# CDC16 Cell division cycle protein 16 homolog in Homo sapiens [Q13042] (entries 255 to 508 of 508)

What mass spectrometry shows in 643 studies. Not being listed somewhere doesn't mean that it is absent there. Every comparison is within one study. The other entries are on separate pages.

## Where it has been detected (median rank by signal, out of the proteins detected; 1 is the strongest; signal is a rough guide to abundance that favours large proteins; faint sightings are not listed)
* PLB-985 cells — no. 3200 of 5900 (1 study)
* GP2d cells — no. 3300 of 6200 (1 study)
* granulosa cells — no. 3100 of 5700 (1 study)
* N/TERT-1 keratinocytes — no. 3400 of 6900 (1 study)
* ovarian clear cell carcinoma cells — no. 3300 of 6100 (1 study)
* AML cells — no. 3200 of 5800 (4 studies, 1100 to 4300)
* memory T cells — no. 3100 of 5500 (1 study)
* EOL-1 cells — no. 3200 of 5900 (1 study)
* RS4;11 cells — no. 3200 of 5800 (1 study)
* blood platelets — no. 2700 of 4100 (1 study)
* SiHa cells (Homo sapiens with Human papillomavirus type 16) — no. 2600 of 3900 (1 study)
* synovial membrane — no. 3500 of 7000 (1 study)
* NB4 cells — no. 3200 of 6000 (1 study)
* H1299 cells — no. 3600 of 7500 (2 studies, 2900 to 4400)
* SK-MEL-147 cells — no. 3800 of 8000 (1 study)
* bone marrow mesenchymal stromal cells — no. 3200 of 5800 (1 study)
* SU.86.86 cells — no. 3800 of 7900 (1 study)
* HT-29 cells — no. 3800 of 8300 (4 studies, 3500 to 4200)
* KG-1 cells — no. 3300 of 6000 (1 study)
* HepG2 cells — no. 3700 of 7700 (13 studies, middle half 3200 to 4100)
* OV81.2 cells — no. 3600 of 7200 (1 study)
* LX-2 cells — no. 3600 of 7300 (2 studies, 3500 to 3800)
* A549 cells (Homo sapiens with Human adenovirus C serotype 5) — no. 3200 of 5600 (1 study)
* limbal epithelial stem cells — no. 2700 of 4100 (1 study)
* Huh7 cells (Homo sapiens with MERS coronavirus) — no. 3500 of 6900 (1 study)
* mesangial cells — no. 3600 of 6800 (1 study)
* embryoid bodies — no. 3700 of 7200 (1 study)
* N/TERT keratinocytes — no. 3000 of 4700 (1 study)
* synovial fibroblasts — no. 3300 of 6000 (1 study)
* pancreatic tumor — no. 3900 of 8200 (2 studies, 3000 to 4800)
* A375R cells — no. 3200 of 5600 (1 study)
* sperm — no. 3600 of 6800 (2 studies, 3200 to 3900)
* HFF-1 cells (Homo sapiens with Human betaherpesvirus 5) — no. 3100 of 5100 (1 study)
* SEM cells — no. 3900 of 8100 (1 study)
* Ishikawa cells — no. 3600 of 6800 (1 study)
* SIG-M5 cells — no. 3300 of 5800 (1 study)
* Caco-2 cells (Homo sapiens with Severe acute respiratory syndrome coronavirus 2) — no. 3200 of 5200 (3 studies, 2900 to 3400)
* WaGa cells (Homo sapiens with Merkel cell polyomavirus) — no. 2800 of 4200 (1 study)
* brain endothelial cells — no. 4000 of 8500 (1 study)
* cardiac endothelial cells — no. 4000 of 8400 (1 study)
* aortic endothelial cells — no. 4100 of 8600 (1 study)
* KG-1a cells — no. 3400 of 6000 (1 study)
* differentiated neural progenitor cells — no. 3400 of 5900 (1 study)
* colorectal tumor — no. 4400 of 10000 (1 study)
* ES-2 cells — no. 3100 of 4800 (1 study)
* Calu-3 cells (Homo sapiens with Severe acute respiratory syndrome coronavirus 2) — no. 3800 of 7400 (3 studies, 2900 to 5000)
* lung endothelial cells — no. 4100 of 8500 (1 study)
* OCI-AML2 cells — no. 3200 of 5200 (2 studies, 3000 to 3500)
* MV4-11 cells — no. 3800 of 7000 (4 studies, 3500 to 4000)
* H9 embryonic stem cells — no. 3000 of 4600 (1 study)
* NCI-H2030 cells — no. 3500 of 6200 (1 study)
* lung microvascular endothelial cells — no. 3000 of 4600 (1 study)
* LGG275 astrocytoma cells — no. 3300 of 5300 (1 study)
* OCI-AML5 cells — no. 3500 of 5900 (1 study)
* A549 cells (Homo sapiens with Influenza B virus) — no. 3300 of 5300 (1 study)
* BJ-5ta cells — no. 3600 of 6400 (1 study)
* PL-21 cells — no. 3400 of 5700 (1 study)
* U-87 MG cells — no. 4000 of 7900 (2 studies, 3800 to 4300)
* NCI-H1975 cells — no. 4000 of 7900 (1 study)
* OCI-AML3 cells — no. 3500 of 6000 (1 study)
* ERα-CALUX cells — no. 3100 of 4700 (1 study)
* Burkitt lymphoma tumor — no. 3200 of 4900 (1 study)
* HBEC3-KT cells — no. 3100 of 4600 (1 study)
* lentoid bodies — no. 4300 of 8700 (1 study)
* valve interstitial cells — no. 4000 of 7600 (1 study)
* ovarian tumor — no. 4100 of 8100 (2 studies, 4000 to 4300)
* lung — no. 4300 of 8800 (3 studies, 3100 to 5200)
* liver endothelial cells — no. 4200 of 8400 (1 study)
* SK-N-BE(2) cells (Homo sapiens with Human alphaherpesvirus 3) — no. 3400 of 5600 (1 study)
* dermal fibroblasts — no. 3500 of 5800 (7 studies, 2000 to 4400)
* RCC4 cells — no. 3700 of 6300 (1 study)
* Panc 10.05 cells — no. 3400 of 5500 (1 study)
* dermal lymphatic endothelial cells — no. 3200 of 4600 (1 study)
* blood outgrowth endothelial cells — no. 4200 of 8300 (1 study)
* naive T cells — no. 3400 of 5400 (1 study)
* KCNR cells — no. 4300 of 8700 (1 study)
* DKFZ-BT66 cells — no. 3500 of 5700 (1 study)
* kidney — no. 3700 of 6400 (1 study)
* lung tumor — no. 3900 of 6800 (2 studies, 3600 to 4100)
* KURAMOCHI cells — no. 3300 of 5100 (1 study)
* kidney endothelial cells — no. 4300 of 8500 (1 study)
* peripheral blood mononuclear cells — no. 3700 of 6100 (4 studies, 3300 to 3900)
* pericytes (Homo sapiens with Human immunodeficiency virus 1 with Severe acute respiratory syndrome coronavirus 2) — no. 3800 of 6500 (1 study)
* SKOV3-IP1 cells — no. 3700 of 6300 (1 study)
* IGROV1 cells — no. 3400 of 5200 (1 study)
* Calu-3 cells — no. 4100 of 7400 (2 studies, 3300 to 4900)
* exocrine pancreas — no. 3900 of 6700 (1 study)
* SKM-1 cells — no. 3700 of 6000 (1 study)
* cortical organoids — no. 3500 of 5400 (2 studies, 3200 to 3800)
* thoracic aorta — no. 3900 of 6800 (1 study)
* KM12 cells — no. 3900 of 6700 (1 study)
* monocyte-derived macrophages — no. 3800 of 6300 (2 studies, 3700 to 4000)
* OE33 cells — no. 3600 of 5500 (1 study)
* peripheral blood leukemia cells — no. 3600 of 5600 (1 study)
* enteroids — no. 3900 of 6300 (1 study)
* umbilical vein endothelial cells — no. 3700 of 5900 (3 studies, 2400 to 3800)
* iPSC-derived midbrain dopaminergic neurons — no. 4000 of 6800 (2 studies, 3700 to 4300)
* SET-2 cells — no. 3800 of 5900 (1 study)
* liver — no. 3700 of 5600 (3 studies, 3200 to 4200)
* pelvis — no. 3600 of 5400 (1 study)
* lung adenocarcinoma cells — no. 4100 of 7100 (2 studies, 2800 to 5500)
* iPSC-derived myoblasts — no. 3700 of 5700 (1 study)
* HMC3 cells — no. 4400 of 8100 (2 studies, 3900 to 4900)
* medulloblastoma — no. 4300 of 7700 (2 studies, 3900 to 4700)
* iPSC-derived macrophages — no. 4200 of 7200 (2 studies, 3300 to 5100)
* ME-1 cells — no. 3800 of 5800 (1 study)
* pericytes (Homo sapiens with Severe acute respiratory syndrome coronavirus 2) — no. 4000 of 6500 (1 study)
* DKFZ-BT40 cells — no. 3700 of 5600 (1 study)
* SK-N-BE(2) cells — no. 4100 of 6600 (2 studies, 3300 to 4800)
* MAST109 cells — no. 4700 of 8700 (1 study)
* hepatic stellate cells — no. 4000 of 6400 (1 study)
* pancreatic islets — no. 4200 of 6900 (1 study)
* HEL cells — no. 3700 of 5500 (1 study)
* pancreas — no. 4000 of 6200 (1 study)
* microglia — no. 4300 of 7200 (1 study)
* pluripotent stem cells — no. 3800 of 5600 (1 study)
* HFFF-TERT fibroblasts (Homo sapiens with human cytomegalovirus) — no. 3900 of 5800 (1 study)
* OV231 cells — no. 4300 of 7200 (1 study)
* LPS141 cells — no. 4200 of 6600 (1 study)
* H441 cells — no. 4600 of 7700 (2 studies, 3700 to 5400)
* KM12SM cells — no. 4200 of 6700 (1 study)
* prostate cancer organoids — no. 4400 of 7100 (1 study)
* cerebral cortex — no. 3900 of 5600 (1 study)
* medulloblastoma tumor — no. 4800 of 8300 (1 study)
* kidney tubulointerstitium — no. 4300 of 6800 (1 study)
* 22Rv1 cells — no. 4300 of 6700 (3 studies, 2500 to 4800)
* liver spheroids — no. 4000 of 5900 (1 study)
* prostate cancer cells — no. 4800 of 8400 (2 studies, 3700 to 5900)
* breast — no. 4500 of 7300 (1 study)
* metastatic pancreatic ductal adenocarcinoma tumor — no. 4400 of 7000 (1 study)
* cultured adipocytes — no. 4100 of 6000 (1 study)
* adrenal gland — no. 4400 of 6900 (2 studies, 4200 to 4700)
* QBI-293 cells — no. 4500 of 7000 (1 study)
* exocrine pancreas parenchyma — no. 4100 of 5900 (1 study)
* organotypic epidermis — no. 4400 of 6700 (1 study)
* liver metastasis — no. 4600 of 7000 (1 study)
* KM12C cells — no. 4500 of 6800 (1 study)
* hippocampal graft (Homo sapiens with Mus musculus) — no. 4800 of 7600 (1 study)
* TT cells — no. 5000 of 8100 (1 study)
* CD34+ hematopoietic stem/progenitor cells — no. 4700 of 7000 (1 study)
* head and neck squamous cell carcinoma tumor — no. 5400 of 9200 (1 study)
* Ewing sarcoma cells — no. 4800 of 7300 (1 study)
* COR-L24 cells — no. 5300 of 8500 (1 study)
* colon organoids — no. 5000 of 7500 (1 study)
* EBC-1 cells — no. 4800 of 7100 (1 study)
* MD55A3 cells — no. 5200 of 7700 (1 study)
* prefrontal cortex — no. 5700 of 8500 (1 study)

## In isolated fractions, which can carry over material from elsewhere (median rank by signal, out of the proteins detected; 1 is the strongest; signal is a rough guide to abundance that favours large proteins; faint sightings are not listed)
* HL-60 cells, nucleus — no. 340 of 1900 (1 study)
* HEK293 cells, chromatin — no. 560 of 4500 (1 study)
* LNCaP cells, extracellular vesicles — no. 630 of 3800 (1 study)
* PC-3 cells, extracellular vesicles — no. 900 of 3600 (1 study)
* Huh7 cells, nucleus — no. 1100 of 4200 (1 study)
* BEAS-2B cells, nucleus — no. 1000 of 3600 (1 study)
* K562 cells, NP-40-soluble fraction — no. 1300 of 5400 (1 study)
* HEK293T cells, microsomes — no. 1700 of 6400 (1 study)
* IMR-90 cells, insoluble fraction — no. 2100 of 7300 (1 study)

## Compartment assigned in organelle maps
* nucleus (UniProt gives cytoplasm and cytoskeleton) — U2OS cells, NCI-H1975 cells, NCI-H727 cells, HEK293 cells

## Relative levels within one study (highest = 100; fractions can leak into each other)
* induced pluripotent stem cells 100, RKO cells 72, HT-29 cells 48
* Mono-Mac-6 cells 100, MM6 cells 100, SD-1 cells 98, ML-2 cells 88, down to ME-1 cells 50
* KYSE-270 cells 100, SU.86.86 cells 92, TT cells 42, COR-L24 cells 41
* PLC/PRF/5 cells 100, SNU-387 cells 77, HuH-6 cells 72, HuH-1 cells 71, down to HepG2 cells 35
* SK-MEL-2 cells 100, LPS141 cells 90, A431 cells 86, K562 cells 86, down to Jurkat cells 44
* AsPC-1 cells 100, SW1990 cells 85, HPAC cells 65, PANC-1 cells 65, down to Panc 10.05 cells 43
* PLC/PRF/5 cells 100, SNU-387 cells 75, Huh-6 cells 72, HuH-1 cells 72, down to PH5CH-LTm cells 19
* GIN8 cells 100, GIN31 cells 27, GIN28 cells 23, astrocytes 7
* GIN8 cells membranes 100, GIN28 cells membranes 47, astrocytes membranes 22
* fractions of neural stem cells: nucleus 100, whole 37, cytosol 27
* fractions of HEK293T cells: microsomes 100, whole 67, REEP5-positive ER membrane vesicles 52
* fractions of HEK293T cells: SEC61b-positive ER membrane vesicles 100, microsomes 33, whole 23
* fractions of MDA-MB-231 cells: small extracellular vesicles 100, blebbisomes 73, motile vesicles 50, large extracellular vesicles 41

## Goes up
* osteogenic induction for 14 days vs growth medium (day 0), control shRNA cells [human ASC/TERT1 adipose-derived mesenchymal stem cells carrying a control shRNA vector]: 1.6x (n=3)
* SARS-CoV-2 infection (24 h) vs mock [human Calu-3 cells]: 1.4x (n=3)
* Plasmax vs DMEM culture medium [human CRL-1620 brain cancer cells]: quantified only in Plasmax (n=3)
* Plasmax vs EMEM culture medium [human CRL-1620 brain cancer cells]: quantified only in Plasmax (n=3)
* cysteine vs untreated [human cultured cells]: 1.5x (n=3)
* neoplastic parenchyma vs histologically healthy acinar parenchyma [microdissected parenchymal regions of pancreas from pancreatic ductal adenocarcinoma patients]: 1.5x (n=9)
* Torin vs untreated, in quintuple ER-phagy receptor knockout [day-12 induced neurons derived from human H9 embryonic stem cells]: 1.3x (n=3)
* iPSC 201B7 vs parental dermal fibroblasts [human induced pluripotent stem cells 201B7 vs human dermal fibroblasts HDF1388 in culture]: 1.7x (n=3)
* hepatocellular carcinoma tumor vs adjacent non-tumor tissue [liver tissue from patients with hepatocellular carcinoma]: 1.7x (n=124)
* 48 h after enzymatic dissociation vs undissociated monolayer [human induced pluripotent stem cell-derived retinal pigment epithelium monolayers]: 1.3x (n=3)
* retinoic acid (7 days) vs vehicle [human SH-SY5Y neuroblastoma cells]: 2.3x (n=3)

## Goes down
* 22Rv1 prostate cancer cells vs benign RWPE-1 cells, both in MEM [human 22Rv1 prostate cancer cells vs human RWPE-1 benign prostate epithelial cells]: 1.7x (n=3)
* dBET6-resistant vs parental [human A1847 ovarian cancer cells]: 2.5x (n=4)
* thalidomide-degrader-resistant vs parental [human A1847 ovarian cancer cells]: 2.2x (n=4)
* day 70 vs day 0 of differentiation [human cerebral organoids derived from stem cells]: 1.5x (n=4)
* day 120 vs day 0 of differentiation [human cerebral organoids derived from stem cells]: 1.4x (n=4)
* cortical organoids (IDMA medium) vs undifferentiated iPSCs [10-week cortical organoids differentiated from human induced pluripotent stem cells vs human induced pluripotent stem cells (UCLiOO017-A-1 line)]: 1.9x (n=3)
* 60 days of differentiation vs undifferentiated stem cells [human neocortex-derived neuroepithelial stem cell cultures]: 1.5x (n=3)
* 90 days of differentiation vs undifferentiated stem cells [human neocortex-derived neuroepithelial stem cell cultures]: 1.8x (n=3)
* 120 days of differentiation vs undifferentiated stem cells [human neocortex-derived neuroepithelial stem cell cultures]: 1.6x (n=2)
* rosiglitazone vs solvent control [adipocytes differentiated in culture from stromal vascular fraction cells of human subcutaneous adipose tissue]: 1.7x (n=7)
* NUP58 hypomorphic mutant clones vs empty vector control, both early passage [human HAP1 cells]: 1.4x (n=3)
* indisulam (24 h) vs DMSO [human HCT116 cells]: 1.6x (n=6)
* ATP5MG-tFT expression vs no fusion protein [human HEK293 Flp-In T-REx cells]: quantified only in no fusion (n=4)
* ATPAF1, ATPAF2 and FMC1 triple knockout vs wild type [mitoplasts from human HEK293 cells]: 1.6x (n=2)
* sodium butyrate plus IL-5 (5 days) vs undifferentiated [human HL-60 clone 15 cells]: 1.5x (n=4)
* induced hepatocytes vs iPSCs, both control [induced hepatocytes differentiated from human iPSCs in culture vs human induced pluripotent stem cells]: 1.9x (n=5)
* day 6 vs day 0 of neuronal differentiation [H9 human embryonic stem cells differentiating into induced neurons by NGN2 induction]: 1.4x (n=2)
* 9 days of differentiation vs undifferentiated iPSCs [human iPSC-derived NGN2-induced glial-free excitatory neurons (igNeurons) differentiated from iPSCs]: 2.4x (n=3)
* day 40 neurons vs undifferentiated iPSCs [human iPSC-derived NGN2-induced glial-free excitatory neurons (igNeurons) differentiated from iPSCs]: 3x (n=3)
* day 17 of differentiation vs day 0 [human induced pluripotent stem cells differentiated into keratinocytes in culture]: 1.8x (n=5)
* day 21 of neuronal differentiation vs undifferentiated iPSCs [human KOLF2.1J iPSCs differentiated into neurons in culture]: 1.7x (n=5)
* day 28 of neuronal differentiation vs undifferentiated iPSCs [human KOLF2.1J iPSCs differentiated into neurons in culture]: 1.6x (n=5)
* day 4 of differentiation vs day 0 iPSCs [human Ff-I01 iPSCs differentiated into hepatocyte-like cells in 2D culture]: 1.7x (n=2)
* day 7 of differentiation vs day 0 iPSCs [human Ff-I01 iPSCs differentiated into hepatocyte-like cells in 2D culture]: 2.2x (n=3)
* day 9 of differentiation vs day 0 iPSCs [human Ff-I01 iPSCs differentiated into hepatocyte-like cells in 2D culture]: 2.2x (n=3)
* day 11 of differentiation vs day 0 iPSCs [human Ff-I01 iPSCs differentiated into hepatocyte-like cells in 2D culture]: 2.6x (n=3); this study has 3 more such comparisons
* ATP6V1E1 knockdown vs non-targeting control [lysosomes isolated by Lyso-IP from human K562 CRISPRi cells (total lysosomal extract)]: 1.3x (n=3)
* day 15 of differentiation vs day 0, wild type [human LUHMES cells differentiated towards neurons in culture]: 1.8x (n=3)
* palbociclib (7 days) vs DMSO, in serum-containing medium [human MDA-MB-231 breast cancer cells]: 1.3x (n=2)
* retinoic acid then retinoic acid plus TPA in 10% FBS for 6 days vs undifferentiated [human SH-SY5Y neuroblastoma cells]: 1.7x (n=3)
* MZ1-resistant vs parental [human SUM159 breast cancer cells]: 1.6x (n=4)
* TA shRNA knockdown vs no knockdown, both with doxycycline for 9 days [human WaGa Merkel cell carcinoma cells]: 1.7x (n=3)
* aging vs control [human WI-38 fibroblast cells]: 1.6x

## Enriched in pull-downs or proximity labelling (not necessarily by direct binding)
* 3xFLAG-AMBRA1 pull-down vs 3xFLAG alone [anti-FLAG pull-downs from human BT-12 atypical teratoid rhabdoid tumor cells]: 3.1x (n=5)
* 3xFLAG-AMBRA1 pull-down vs 3xFLAG alone, both with pevonedistat [anti-FLAG pull-downs from human BT-12 atypical teratoid rhabdoid tumor cells]: 2.4x (n=5)
* 3xFLAG-AMBRA1 pull-down vs 3xFLAG alone, both with pevonedistat [anti-FLAG pull-downs from human BT-16 atypical teratoid rhabdoid tumor cells]: 3.1x (n=5)
* 3xFLAG-AMBRA1 pull-down vs 3xFLAG alone, both with pevonedistat [anti-FLAG pull-downs from human CHLA-266 atypical teratoid rhabdoid tumor cells]: 2.7x (n=5)
* PLK1-3HA pull-down vs control pull-down [anti-HA pull-downs from human cultured cells arrested in mitosis with nocodazole and treated with BI-2536]: 4.2x (n=6)
* anti-IGF2BP3 pull-down vs control IgG, DMSO vehicle [anti-IGF2BP3 or control IgG immunoprecipitates from human HCT116 cells]: 23x (n=3)
* anti-IGF2BP3 pull-down with RNase wash vs control IgG, DMSO vehicle [anti-IGF2BP3 or control IgG immunoprecipitates from human HCT116 cells]: 35x (n=3)
* wild-type Sec61b pull-down vs control pull-down [Sec61b pull-downs from human HEK293 cells]: quantified only in Sec61b WT (n=2)
* wild-type Sec61b pull-down with ER stress-inducing drug vs control pull-down [Sec61b pull-downs from human HEK293 cells]: quantified only in Sec61b WT + drug (n=2)
* H1.2 pull-down vs empty beads [Strep-Tactin pull-downs from human HEK293T cell lysate]: 430x (n=3)
* H1.2 pull-down vs beads only [Strep-tag pull-downs from human HEK293T cell lysate with recombinant H1.2 bait vs Strep-tag pull-downs from human HEK293T cell lysate with no bait protein]: quantified only in H1.2 wild-type (n=3)
* organic solvent extraction of cross-linked nucleic acid-protein complexes vs total cell lysate [human 293T cells]: 6.1x (n=3)
* nucleosome pull-down vs empty beads [streptavidin-bead pull-downs from human HEK293T cell lysate]: quantified only in nucleosome (n=3)
* chromatosome (unmodified H1.2) pull-down vs empty beads [streptavidin-bead pull-downs from human HEK293T cell lysate]: quantified only in chromatosome unmodified (n=3)
* CEP63 pull-down vs no-antibody control, DMSO-treated [centrosome-bait immunoprecipitates from iPSC-derived human neural stem cells (day 15)]: quantified only in CEP63 DMSO (n=4)
* EZH2 ProtA-TurboID vs IgG control, after DMSO [human NCI-H69 small cell lung cancer cells]: 2.1x (n=3)
* SLAP-Flag pull-down vs control pull-down [anti-Flag pull-downs from human SW620 colorectal cancer cells]: 3.4x (n=3)
* YFP-PML pull-down vs wild-type control pull-down, both treated with 1 uM arsenic for 2 h [anti-GFP nanobody pull-downs from nuclear extracts of human U2OS cells]: 3.9x (n=4)
* FLAG-MRG15 wild type pull-down vs empty vector, no UV [anti-FLAG pull-downs from human U2OS cells overexpressing N-terminally FLAG-tagged constructs]: 8.4x (n=2)
* RPA70 pull-down vs IgG control [anti-RPA70 immunoprecipitates from FACS-sorted G1-phase human U-2 OS FUCCI cells vs anti-IgG control immunoprecipitates from FACS-sorted G1-phase human U-2 OS FUCCI cells]: quantified only in RPA70 IP (n=4)

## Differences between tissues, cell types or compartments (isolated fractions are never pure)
* nucleus vs cytosol, resting cells [Homo sapiens CD4+ T cells]: 1.6x higher (n=3)
* nucleus vs cytoplasm in mock-infected cells [Homo sapiens cultured cells]: 2.8x higher (n=4)
* nuclear vs cytoplasmic fraction, mock-infected [Homo sapiens foreskin fibroblasts]: 4.4x higher (n=3)
* nuclear fraction vs cytoplasmic fraction [Homo sapiens HEK293F cells]: 1.6x higher (n=4)
* microsomes vs cell lysate [human HEK293T cells expressing cleavable epitope-tagged REEP5]: 1.4x higher (n=3)
* HT-29 cells vs iPSCs [Homo sapiens]: 2x lower (n=3)
* HUVECs vs iPSCs [Homo sapiens]: 1.7x lower (n=3)
* liver sinusoidal endothelial cells vs hepatocytes [Homo sapiens]: 2.6x higher (n=3)
* MoVes vs small EVs [extracellular vesicles from human MDA-MB-231 breast cancer cells]: 1.9x lower (n=3)
* nucleus vs whole cell input [human neural stem cells]: 2.5x higher (n=4)
* nucleus vs cytosol [human neural stem cells]: 3.3x higher (n=4)
* hSYN1::dTomato+ neurons vs SOX2::EGFP+ progenitors at day 90 [Homo sapiens]: 1.3x lower (n=3)
* hSYN1::dTomato+ neurons vs SOX2::EGFP+ progenitors at day 120 [Homo sapiens]: 1.4x lower (n=3)
* RKO cells vs iPSCs [Homo sapiens]: 1.4x lower (n=3)
* whole adipose tissue vs stromal vascular fraction [Homo sapiens]: 1.7x higher (n=7)

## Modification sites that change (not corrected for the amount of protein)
* S560 phosphorylation (Q13042): 30 min anti-IgM stimulation vs unstimulated, both with DMSO solvent [human BL-2 Burkitt lymphoma cells]: 1.8x higher (n=2)
* S560 phosphorylation (Q13042): DYRK1B-SFB overexpression (doxycycline, 36 h) vs DYRK1B control line [human RPE1 epithelial cells]: 3.8x higher (n=2)
* T581 phosphorylation (Q13042): 10% serum (10 min) vs untreated [human cardiac myocytes (HCM) in culture]: 2.8x higher (n=4)
* T581 phosphorylation (Q13042): DYRK1A(WT)-SFB overexpression vs parental [human RPE-1 retinal pigment epithelial cells]: 1.8x lower (n=4)
* T581 phosphorylation (Q13042): kinase-dead DYRK1A(K188R)-SFB vs wild-type DYRK1A-SFB overexpression [human RPE-1 retinal pigment epithelial cells]: 2x higher (n=4)